## FTN_0032 (Uncharacterized protein) in Francisella tularensis

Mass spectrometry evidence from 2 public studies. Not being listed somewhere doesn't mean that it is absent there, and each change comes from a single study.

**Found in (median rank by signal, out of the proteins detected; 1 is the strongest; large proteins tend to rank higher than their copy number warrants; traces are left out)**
  cultured cells: rank 480 of 1300 (1 study)

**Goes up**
  lpxD1 null mutant vs wild type, both at 18 °C — membrane-enriched fraction of Francisella tularensis subsp. novicida U112 cultures — 3x (n=3)
  lpxD1 null mutant vs wild type, both at 21 °C — membrane-enriched fraction of Francisella tularensis subsp. novicida U112 cultures — 3.9x (n=3)
  lpxD1 null mutant vs wild type, both at 25 °C — membrane-enriched fraction of Francisella tularensis subsp. novicida U112 cultures — 4.3x (n=3)